Title: Tor1aip1, Torsin-1A-interacting protein 1, Mus musculus [Q921T2] (entries 1 to 206 of 412)

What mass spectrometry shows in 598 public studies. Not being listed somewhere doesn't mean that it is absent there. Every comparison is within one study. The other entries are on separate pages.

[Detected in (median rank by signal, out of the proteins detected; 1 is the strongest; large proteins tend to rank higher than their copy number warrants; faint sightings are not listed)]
* spinal cord macrophages | no. 490 of 8400 (1 study)
* spleen B cells | no. 420 of 5900 (2 studies, 360 to 490)
* forebrain | no. 520 of 7600 (1 study)
* J774A.1 cells | no. 480 of 5900 (1 study)
* liver-recruited macrophages | no. 420 of 4600 (1 study)
* γδT17 cells | no. 480 of 6100 (1 study)
* marginal zone B cells | no. 480 of 4900 (1 study)
* splenic marginal zone B cells | no. 490 of 4900 (1 study)
* MutuDC cells | no. 580 of 6400 (1 study)
* pericytes | no. 520 of 5000 (1 study)
* macrophages | no. 580 of 5500 (2 studies, 510 to 640)
* astrocytes | no. 680 of 6800 (2 studies, 630 to 730)
* activated B cells | no. 750 of 7800 (2 studies, 600 to 900)
* podocytes | no. 680 of 5500 (2 studies, 640 to 720)
* Th2 cells | no. 810 of 7200 (2 studies, 510 to 1100)
* Hoxb8-derived neutrophils | no. 600 of 3900 (1 study)
* bone marrow inflammatory monocytes | no. 790 of 6700 (1 study)
* C2C12 cells | no. 820 of 7200 (1 study)
* RAW264.7 cells (Mus musculus with Streptococcus suis) | no. 520 of 2800 (1 study)
* AML cells | no. 740 of 5600 (1 study)
* bone marrow-derived macrophages | no. 650 of 4300 (12 studies, middle half 510 to 800)
* microglia | no. 760 of 5600 (10 studies, middle half 580 to 1000)
* glomerular endothelial cells | no. 650 of 4000 (1 study)
* splenic red pulp macrophages | no. 830 of 6400 (1 study)
* nucleus pulposus | no. 690 of 4300 (1 study)
* circle of Willis | no. 670 of 4000 (1 study)
* liver endothelial cells | no. 680 of 4100 (1 study)
* cultured microglia | no. 910 of 7000 (1 study)
* dorsal root ganglion macrophages | no. 470 of 1900 (1 study)
* synovial fluid cells | no. 640 of 3100 (1 study)
* bone marrow monocytes | no. 750 of 4100 (1 study)
* KP-1 cells | no. 710 of 3600 (1 study)
* lymph node fibroblastic reticular cells | no. 620 of 2800 (1 study)
* gonadal white adipocytes | no. 1100 of 7600 (1 study)
* peritoneal exudate cells | no. 840 of 4700 (1 study)
* liver sinusoidal endothelial cells | no. 1000 of 6500 (1 study)
* colon epithelium (Mus musculus with Citrobacter rodentium) | no. 990 of 6300 (1 study)
* glomeruli | no. 1200 of 9700 (1 study)
* mesangial cells | no. 740 of 3500 (1 study)
* B cells | no. 980 of 6000 (3 studies, 710 to 2000)
* blood basophils | no. 770 of 3700 (1 study)
* BMA3.1A7 cells | no. 950 of 5500 (1 study)
* blood myeloid cells | no. 990 of 6000 (1 study)
* Hoxb8-derived macrophages | no. 930 of 5100 (2 studies, 750 to 1100)
* tendon | no. 800 of 3600 (1 study)
* CD4+ T cells | no. 1000 of 6100 (9 studies, middle half 730 to 1400)
* brain endothelial cells | no. 890 of 4300 (5 studies, 400 to 1100)
* diaphragm | no. 1100 of 6100 (1 study)
* fibroblasts | no. 1100 of 6400 (2 studies, 870 to 1300)
* lung neutrophils | no. 890 of 4000 (2 studies, 560 to 1200)
* bone marrow-derived dendritic cells | no. 760 of 2900 (2 studies, 550 to 970)
* thoracic aorta | no. 1300 of 7900 (1 study)
* CD8+ T cells | no. 1200 of 6500 (14 studies, middle half 980 to 1500)
* splenic CD4+ T cells | no. 590 of 1700 (1 study)
* aortic root | no. 710 of 2400 (1 study)
* pulmonary artery smooth muscle cells | no. 680 of 2200 (1 study)
* cardiac endothelial cells | no. 670 of 2100 (1 study)
* skin fibroblasts | no. 1100 of 5400 (1 study)
* naive CD4+ T cells | no. 860 of 3500 (4 studies, 720 to 1900)
* alveolar macrophages | no. 930 of 4000 (1 study)
* alveolar type 2 cells | no. 900 of 3700 (1 study)
* muscle stem cells | no. 1200 of 5900 (2 studies, 980 to 1300)
* RAW264.7 cells | no. 1100 of 4900 (5 studies, 680 to 1800)
* naive CD8+ T cells | no. 1000 of 4700 (2 studies, 1000 to 1100)
* superior mesenteric artery | no. 750 of 2400 (1 study)
* bEnd.3 cells | no. 1100 of 5300 (2 studies, 990 to 1200)
* mast cells | no. 1200 of 6600 (1 study)
* muscle-tendon junction | no. 900 of 3400 (1 study)
* forearm bone | no. 1200 of 6400 (1 study)
* fetal liver HSPCs | no. 960 of 3800 (1 study)
* B16-F10 cells | no. 1300 of 7400 (1 study)
* thymus | no. 1400 of 7800 (3 studies, 890 to 1900)
* lung fibroblasts | no. 1300 of 7100 (1 study)
* hepatocytes | no. 990 of 3900 (5 studies, 380 to 2200)
* immortalized bone marrow-derived macrophages | no. 1000 of 4300 (4 studies, 680 to 1300)
* peritoneal mast cells | no. 1100 of 4700 (1 study)
* femur | no. 1300 of 6200 (1 study)
* cytotoxic T cells | no. 1300 of 6600 (5 studies, 910 to 1500)
* bone marrow neutrophils | no. 1000 of 4000 (3 studies, 700 to 1100)
* T-cell blasts | no. 1000 of 4100 (1 study)
* natural killer cells | no. 1100 of 4600 (2 studies, 900 to 1300)
* Hoxb8 progenitor cells | no. 1100 of 4800 (1 study)
* bone marrow | no. 1100 of 4400 (4 studies, 900 to 2100)
* preosteoclasts | no. 1200 of 5600 (1 study)
* left atrium | no. 1200 of 5500 (1 study)
* testis | no. 1200 of 5200 (9 studies, middle half 910 to 2000)
* C2C12 myotubes | no. 1000 of 3700 (4 studies, 730 to 2400)
* spinal cord neural stem cells | no. 1200 of 5400 (1 study)
* GT1-7 cells | no. 1000 of 3700 (1 study)
* middle cerebral artery | no. 550 of 1100 (1 study)
* T cells | no. 1200 of 5100 (4 studies, 790 to 1700)
* small mesenteric artery | no. 560 of 1100 (1 study)
* Pfa1 embryonic fibroblasts | no. 890 of 2800 (1 study)
* bone marrow pro/pre-B cells | no. 1100 of 4200 (1 study)
* TtT/GF cells | no. 750 of 2000 (1 study)
* pelvis | no. 1300 of 6100 (1 study)
* spleen | no. 1400 of 6300 (12 studies, middle half 1000 to 1900)
* leukemia stem cells | no. 1300 of 6100 (2 studies, 1200 to 1500)
* extensor digitorum longus muscle | no. 1000 of 3400 (2 studies, 960 to 1000)
* pancreatic cancer cells | no. 1500 of 7100 (1 study)
* glomerulus | no. 1200 of 5100 (4 studies, 1000 to 1700)
* hepatocellular carcinoma tumor | no. 580 of 1100 (1 study)
* peritoneal macrophages | no. 1400 of 6800 (1 study)
* ML-1 cells | no. 1500 of 7000 (1 study)
* pancreatic islets | no. 1400 of 5900 (5 studies, 970 to 1500)
* calvaria | no. 1200 of 4600 (1 study)
* bone marrow-derived dendritic cells (Mus musculus with Murine coronavirus) | no. 910 of 2600 (1 study)
* N9 microglia | no. 1500 of 6300 (1 study)
* Pfa1 cells | no. 1200 of 4100 (1 study)
* osteoclasts | no. 1100 of 3400 (1 study)
* activated CD4+ T cells | no. 1300 of 4600 (2 studies, 1100 to 1400)
* gastric epithelial cells | no. 1200 of 4400 (1 study)
* KPK cells | no. 1100 of 3700 (1 study)
* lung | no. 1400 of 5700 (17 studies, middle half 920 to 1700)
* embryonic fibroblasts | no. 1300 of 5000 (25 studies, middle half 1000 to 1700)
* bone marrow-derived macrophages (Mus musculus with Mycobacterium avium) | no. 890 of 2100 (1 study)
* B16 cells | no. 1500 of 5600 (1 study)
* 3T3-L1 adipocytes | no. 1100 of 3000 (1 study)
* cardiomyocytes | no. 1500 of 5800 (2 studies, 1200 to 1800)
* adipose tissue | no. 1600 of 6500 (1 study)
* calvarial osteoblasts | no. 1400 of 4800 (1 study)
* BV-2 cells | no. 1600 of 6100 (4 studies, 1200 to 2400)
* blood progenitor cells | no. 1900 of 8300 (1 study)
* gastrocnemius muscle | no. 1200 of 3100 (6 studies, 850 to 1700)
* mIMCD-3 cells | no. 1400 of 4700 (1 study)
* trachea | no. 760 of 1300 (1 study)
* cortical thymic epithelial cells | no. 1200 of 2900 (1 study)
* forebrain excitatory neurons | no. 1500 of 4700 (1 study)
* LLC cells | no. 1600 of 5500 (1 study)
* lymph node T cells | no. 1800 of 7000 (1 study)
* Neuro-2a cells | no. 1600 of 5200 (2 studies, 1500 to 1600)
* paw skin | no. 1800 of 6900 (2 studies, 1800 to 1900)
* triceps brachii muscle | no. 990 of 2000 (1 study)
* tenocytes | no. 1800 of 6200 (1 study)
* kidney glomerulus | no. 2100 of 8800 (1 study)
* colon epithelial cells | no. 1500 of 4700 (5 studies, 1000 to 2800)
* NIH-3T3 cells | no. 1600 of 4900 (7 studies, 1100 to 1800)
* hematopoietic progenitor cells | no. 1800 of 6600 (1 study)
* intestinal epithelial cells | no. 1900 of 7300 (1 study)
* IMG microglial cells | no. 2000 of 7700 (2 studies, 1900 to 2100)
* epididymal white adipose tissue | no. 1700 of 5500 (4 studies, 1200 to 2400)
* MEF cells | no. 1600 of 5100 (1 study)
* primary myoblasts | no. 1600 of 5000 (2 studies, 1200 to 2000)
* Hoxb8-FL cells | no. 1200 of 2600 (1 study)
* neural retina | no. 1800 of 6200 (2 studies, 1600 to 2100)
* brown adipose tissue | no. 1600 of 4700 (8 studies, middle half 1300 to 1900)
* E0771 cells | no. 1800 of 6000 (1 study)
* LM3 cells | no. 1800 of 5800 (1 study)
* subcutaneous white adipose tissue | no. 1800 of 6100 (3 studies, 1600 to 3300)
* EpH4 cells | no. 1000 of 1800 (1 study)
* primary hepatocytes | no. 1700 of 4900 (2 studies, 650 to 2700)
* embryonic cerebral cortex | no. 1900 of 6200 (2 studies, 1700 to 2000)
* activated splenocytes | no. 1700 of 5000 (1 study)
* hepatoma cells | no. 2200 of 8600 (1 study)
* gonadal adipose tissue | no. 1900 of 6400 (1 study)
* muscle | no. 1400 of 3500 (2 studies, 1300 to 1500)
* CLU177 cells | no. 1500 of 4100 (1 study)
* immortalized macrophages | no. 1400 of 3400 (2 studies, 540 to 2300)
* primary neurons | no. 2300 of 9200 (1 study)
* subcutaneous adipose tissue | no. 1900 of 6200 (2 studies, 1600 to 2200)
* aortic arch | no. 1100 of 1900 (2 studies, 790 to 1400)
* intestine | no. 2200 of 7800 (2 studies, 1500 to 2800)
* renal proximal tubule cells | no. 1100 of 2000 (1 study)
* mixed forebrain culture | no. 1400 of 3300 (1 study)
* aorta | no. 1500 of 4000 (4 studies, 1300 to 2000)
* Th17 cells | no. 1700 of 4600 (2 studies, 1600 to 1800)
* back skin dermis | no. 1100 of 1900 (1 study)
* liver | no. 1800 of 5200 (71 studies, middle half 1500 to 2100)
* pancreas | no. 2200 of 7400 (2 studies, 2100 to 2300)
* visceral adipose tissue | no. 2000 of 6300 (2 studies, 1800 to 2300)
* skeletal muscle | no. 1500 of 3700 (12 studies, middle half 1400 to 1700)
* skin | no. 1900 of 5500 (2 studies, 1300 to 2500)
* dorsal root ganglion | no. 2300 of 7900 (3 studies, 1700 to 2800)
* lung tumor | no. 1800 of 5000 (2 studies, 1400 to 2200)
* ear dermis | no. 1200 of 2000 (1 study)
* soleus muscle | no. 1800 of 4800 (5 studies, 1400 to 2100)
* pancreatic epithelial cells | no. 1900 of 5400 (1 study)
* quadriceps muscle | no. 1700 of 4000 (3 studies, 1100 to 2700)
* Hepa 1-6 cells | no. 2100 of 6100 (2 studies, 1700 to 2500)
* cecal submucosal edema | no. 1200 of 2100 (1 study)
* heart left ventricle | no. 1800 of 4600 (4 studies, 590 to 2100)
* submandibular gland | no. 1700 of 3900 (1 study)
* lineage-negative bone marrow cells | no. 1700 of 4000 (1 study)
* round spermatids | no. 2100 of 6100 (2 studies, 1500 to 2800)
* heart | no. 1800 of 4200 (23 studies, middle half 1300 to 2300)
* small intestine epithelium | no. 1900 of 4900 (1 study)
* flexor digitorum brevis muscle | no. 1100 of 1700 (1 study)
* NCU10K cells | no. 1600 of 3600 (1 study)
* left ventricle | no. 1900 of 4900 (4 studies, 1500 to 2100)
* Ba/F3 cells | no. 2000 of 5300 (2 studies, 1900 to 2200)
* right ventricle | no. 2000 of 4900 (3 studies, 1800 to 2000)
* MH22a cells | no. 2200 of 6300 (1 study)
* tibialis anterior muscle | no. 1300 of 2000 (3 studies, 950 to 1300)
* sublingual gland | no. 1800 of 3900 (1 study)
* granulosa cells | no. 1600 of 3200 (1 study)
* sciatic nerve | no. 2300 of 6400 (5 studies, 1200 to 3000)
* retina | no. 1900 of 4500 (9 studies, middle half 1400 to 2000)
* ovary | no. 2400 of 6900 (2 studies, 1700 to 3000)
* stomach | no. 2500 of 7700 (3 studies, 2200 to 2700)
* kidney (Mus musculus with Mouse kidney parvovirus) | no. 1300 of 2100 (1 study)
* lung tumor-derived cells | no. 1200 of 1800 (1 study)
* colon (Mus musculus with Citrobacter rodentium) | no. 2000 of 4700 (1 study)
* intestinal organoids | no. 2200 of 5300 (2 studies, 2100 to 2200)
* AML12 cells | no. 1900 of 4100 (3 studies, 1400 to 1900)
* spermatogonia | no. 2300 of 5900 (2 studies, 1800 to 2800)
* preMegE bone marrow progenitors | no. 2000 of 4200 (1 study)